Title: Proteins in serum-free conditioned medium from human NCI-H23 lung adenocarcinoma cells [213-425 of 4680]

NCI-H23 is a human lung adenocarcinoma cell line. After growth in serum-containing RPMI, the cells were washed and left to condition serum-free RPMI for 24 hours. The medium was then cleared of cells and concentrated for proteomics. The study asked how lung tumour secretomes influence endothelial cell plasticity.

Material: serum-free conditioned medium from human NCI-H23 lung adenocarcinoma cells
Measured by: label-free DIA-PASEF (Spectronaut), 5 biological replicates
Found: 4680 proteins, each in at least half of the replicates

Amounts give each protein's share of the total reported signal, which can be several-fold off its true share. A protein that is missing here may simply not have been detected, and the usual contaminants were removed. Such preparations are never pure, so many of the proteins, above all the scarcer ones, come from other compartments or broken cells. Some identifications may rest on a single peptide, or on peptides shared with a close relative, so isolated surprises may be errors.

NKTR	0.084%, known location: cell membrane
GNS	0.083%, known location: lysosome
ISYNA1	0.083%, known location: cytoplasm
MAGOHB	0.083%, known location: nucleus
HSPB1	0.083%, known location: cytoplasm and nucleus
SRGN	0.083%, known location: cytoplasmic granule and cytolytic granule
ARF3/ARF1	0.083%, known location: Golgi and cytoplasm
ST13	0.082%, known location: cytoplasm
APP	0.082%, known location: cell membrane and membrane
OLA1	0.082%, known location: cytoplasm and nucleus
YWHAH	0.081%
CNDP2	0.079%, known location: cytoplasm
HNRNPD	0.078%, known location: nucleus and cytoplasm
FUBP1	0.078%, known location: nucleus
TFRC	0.078%, known location: cell membrane and melanosome
SNRPE	0.077%, known location: cytoplasm and cytosol
TMA7	0.077%
PYGM	0.077%
CAND1	0.077%, known location: cytoplasm and nucleus
NONO	0.077%, known location: nucleus and nucleolus
PSMA3	0.076%, known location: cytoplasm and nucleus
SOD1	0.075%, known location: cytoplasm and nucleus
PRMT1	0.075%, known location: nucleus and nucleoplasm
CLTC	0.074%, known location: cytoplasmic vesicle membrane and membrane
FUS	0.074%, known location: nucleus
HDGF	0.073%, known location: nucleus and cytoplasm
EZR	0.072%, known location: apical cell membrane and cell projection
SDF4	0.072%, known location: Golgi and cytoplasm
CTNNA1	0.072%, known location: cytoplasm and cytoskeleton
CXCL1	0.071%, known location: secreted
USP5	0.071%, known location: cytoplasm and stress granule
TARS1	0.071%, known location: cytoplasm
KRT7	0.071%, known location: cytoplasm
RPS3	0.071%, known location: cytoplasm and nucleus
PSMB3	0.071%, known location: cytoplasm and nucleus
DDX39B	0.071%, known location: nucleus and cytoplasm
CCN2	0.07%, known location: secreted and extracellular space
PPCS	0.07%
EFEMP1	0.069%, known location: secreted and extracellular space
CS	0.069%, known location: mitochondrion
XRCC6	0.069%, known location: nucleus and chromosome
RBMX	0.069%, known location: nucleus
CAPZB	0.069%, known location: cytoplasm and cytoskeleton
ARHGDIA	0.069%, known location: cytoplasm
RPL29	0.068%, known location: cytoplasm
RBM8A	0.068%, known location: nucleus and cytoplasm
NAXE	0.068%, known location: mitochondrion and secreted
APEH	0.068%, known location: cytoplasm
ARPC2	0.067%, known location: cytoplasm and cytoskeleton
RPS8	0.067%, known location: cytoplasm and membrane
DNAJC8	0.067%, known location: nucleus
SYNCRIP	0.066%, known location: cytoplasm and microsome
SERBP1	0.066%, known location: cytoplasm and nucleus
PRKCSH	0.066%, known location: endoplasmic reticulum
PARP1	0.066%, known location: chromosome and nucleus
YWHAQ	0.065%, known location: cytoplasm
STC1	0.065%, known location: secreted
ACTN4	0.065%, known location: nucleus and cytoplasm
PAFAH1B1	0.065%, known location: cytoplasm and cytoskeleton
MYH9	0.064%, known location: cytoplasm and cytoskeleton
TK2	0.064%, known location: mitochondrion
CALU	0.064%, known location: endoplasmic reticulum and Golgi
HNRNPK	0.064%, known location: cytoplasm and nucleus
BLM	0.064%, known location: nucleus
PLOD3	0.063%, known location: rough endoplasmic reticulum and endoplasmic reticulum
DDB1	0.063%, known location: cytoplasm and nucleus
GM2A	0.063%, known location: lysosome
UBE2L3	0.063%, known location: nucleus and cytoplasm
HEXB	0.063%, known location: lysosome and cytoplasmic vesicle
RPLP2	0.063%
AFAP1	0.063%, known location: cytoplasm and cytoskeleton
RPL22	0.062%, known location: cytoplasm
ALYREF	0.062%, known location: nucleus and cytoplasm
TXNRD1	0.062%, known location: cytoplasm and nucleus
PLS3	0.062%, known location: cytoplasm
SRI	0.062%, known location: cytoplasm and sarcoplasmic reticulum membrane
PFDN2	0.062%, known location: nucleus and cytoplasm
LASP1	0.061%, known location: cytoplasm and cell cortex
NPEPPS	0.061%, known location: cytoplasm and cytosol
LMNB1	0.06%, known location: nucleus
CCT5	0.06%, known location: cytoplasm and cytoskeleton
TMPO	0.06%, known location: nucleus and cytoplasm
ARPC1B	0.06%, known location: cytoplasm and cytoskeleton
GRHPR	0.06%
QSOX1	0.06%, known location: Golgi and secreted
MTHFD1	0.06%, known location: cytoplasm
TNC	0.06%, known location: secreted and extracellular space
TPT1	0.06%, known location: cytoplasm
RAC1	0.059%, known location: cell membrane and melanosome
SNRNP70	0.059%, known location: nucleus and nucleoplasm
HSPH1	0.059%, known location: cytoplasm
HMGA1	0.059%, known location: nucleus and chromosome
UBE2N	0.059%, known location: nucleus and cytoplasm
AHNAK	0.059%, known location: nucleus
ALDOC	0.058%
DBI	0.058%, known location: endoplasmic reticulum and Golgi
HMGB1	0.058%, known location: nucleus and chromosome
UBE2K	0.058%, known location: cytoplasm
TSN	0.058%, known location: cytoplasm and nucleus
SSB	0.058%, known location: nucleus
ARHGEF40	0.058%, seen in 4 of 5, known location: cytoplasm
DNASE2	0.058%, known location: lysosome
PFKP	0.058%, known location: cytoplasm
RUVBL1	0.057%, known location: nucleus and nucleoplasm
DPYSL2	0.057%, known location: cytoplasm and cytosol
RPS28	0.057%, known location: cytoplasm and cytosol
H1-5	0.057%, known location: nucleus and chromosome
LOXL2	0.057%, known location: secreted and extracellular space
ERP29	0.057%, known location: endoplasmic reticulum and melanosome
ARPC3	0.056%, known location: cytoplasm and cytoskeleton
RSF1	0.056%, known location: nucleus
SLIT1	0.056%, known location: secreted
NPM1	0.056%, known location: nucleus and nucleolus
PGD	0.056%, known location: cytoplasm
EEF1B2	0.056%
MAT2A	0.055%
KHSRP	0.055%, known location: nucleus and cytoplasm
FKBP3	0.055%, known location: nucleus
SNRPD2	0.055%, known location: cytoplasm and cytosol
KPNB1	0.055%, known location: cytoplasm and nucleus
ARPC5	0.054%, known location: cytoplasm and cytoskeleton
SARS1	0.054%, known location: cytoplasm and nucleus
WDR77	0.054%, known location: nucleus and cytoplasm
RAB7A	0.054%, known location: cytoplasmic vesicle and phagosome membrane
RANBP1	0.054%
MICB	0.054%, known location: cell membrane
MAP4	0.054%, known location: cytoplasm and cytoskeleton
CSE1L	0.054%, known location: cytoplasm and nucleus
DPP3	0.054%, known location: cytoplasm and cytosol
EIF3J	0.054%, known location: cytoplasm
SPOCK2	0.053%, known location: secreted and extracellular space
YBX3	0.053%, known location: cytoplasm and nucleus
GANAB	0.053%, known location: endoplasmic reticulum and Golgi
RPL6	0.053%, known location: cytoplasm and cytosol
NUDT5	0.053%, known location: nucleus
ATP5F1A	0.053%, known location: mitochondrion and cell membrane
RBBP4	0.053%, known location: nucleus and chromosome
DHX9	0.053%, known location: nucleus and nucleoplasm
EIF2S1	0.053%, known location: cytoplasm and stress granule
STIP1	0.052%, known location: cytoplasm and nucleus
TRIM28	0.052%, known location: nucleus
TIMP2	0.052%, known location: secreted
NPC2	0.052%, known location: secreted and endoplasmic reticulum
ADH5	0.052%, known location: cytoplasm
ACTR2	0.052%, known location: cytoplasm and cytoskeleton
PTGES3	0.052%, known location: cytoplasm
PARVA	0.051%, known location: cell junction and focal adhesion
PIN4	0.051%, known location: nucleus and nucleolus
MAPK1IP1L	0.051%
DKK1	0.051%, known location: secreted
GRN	0.051%, known location: secreted and lysosome
SUMO1	0.051%, known location: nucleus and cytoplasm
RPL34	0.051%, known location: cytoplasm and cytosol
CNBP	0.05%, known location: nucleus and cytoplasm
TBCA	0.05%, known location: cytoplasm and cytoskeleton
G6PD	0.05%, known location: cytoplasm and cytosol
SNRPD3	0.05%, known location: cytoplasm and cytosol
CCN1	0.05%, known location: secreted
RILPL1	0.049%, known location: cytoplasm and cytosol
PPT1	0.049%, known location: lysosome and secreted
ADA	0.049%, known location: cell membrane and cell junction
SPTBN1	0.049%, known location: cytoplasm and cytoskeleton
CCT3	0.049%, known location: cytoplasm
CBR1	0.049%, known location: cytoplasm
SHISA5	0.049%, known location: endoplasmic reticulum and nucleus
PROCR	0.049%, known location: membrane
CSRP1	0.049%, known location: nucleus
STRAP	0.049%, known location: cytoplasm and nucleus
PLEC	0.048%, known location: cytoplasm and cytoskeleton
DSG2	0.048%, known location: cell membrane and cell junction
DSTN	0.048%
GLOD4	0.048%, known location: mitochondrion
MTPN	0.048%, known location: cytoplasm and nucleus
PLAU	0.048%, known location: secreted
PNP	0.048%, known location: cytoplasm
AXL	0.048%, known location: cell membrane
RNPEP	0.047%, known location: secreted
SGTA	0.047%, known location: cytoplasm and nucleus
CPNE1	0.047%, known location: nucleus and cytoplasm
EDF1	0.047%, known location: cytoplasm and nucleus
CCL2	0.047%, known location: secreted
XRCC5	0.046%, known location: nucleus and nucleolus
HPRT1	0.046%, known location: cytoplasm
SSBP1	0.046%, known location: mitochondrion
MYDGF	0.046%, known location: secreted and endoplasmic reticulum
RPS14	0.046%, known location: cytoplasm and nucleus
LSM8	0.045%, known location: nucleus
YAP1	0.045%, known location: cytoplasm and nucleus
SFPQ	0.045%, known location: nucleus and cytoplasm
HAPLN1	0.045%, known location: secreted and extracellular space
PDCD6IP	0.045%, known location: cytoplasm and cytosol
BOLA2	0.045%, known location: cytoplasm and nucleus
PTX3	0.045%, known location: secreted
RPS15A	0.045%, known location: cytoplasm and nucleus
MAD2L1	0.045%, known location: nucleus and chromosome
HNRNPL	0.045%, known location: nucleus and nucleoplasm
RAB5A	0.045%, known location: cell membrane and early endosome membrane
PTBP1	0.044%, known location: nucleus
RPLP0	0.044%, known location: nucleus and cytoplasm
RPS21	0.044%, known location: cytoplasm and cytosol
CDC27	0.044%, known location: nucleus and cytoplasm
ACP1	0.043%, known location: cytoplasm
FASN	0.043%, known location: cytoplasm and melanosome
FBLN1	0.043%, known location: secreted and extracellular space
PSME2	0.043%
GARS1	0.043%, known location: cytoplasm and cell projection
B2M	0.043%, known location: secreted and cell surface
LAMC1	0.042%, known location: secreted and extracellular space
ACTR3	0.042%, known location: cytoplasm and cytoskeleton
DNPEP	0.042%, known location: cytoplasm
PCBP3	0.042%, known location: cytoplasm
DCTPP1	0.042%, known location: mitochondrion and nucleus
GGCT	0.042%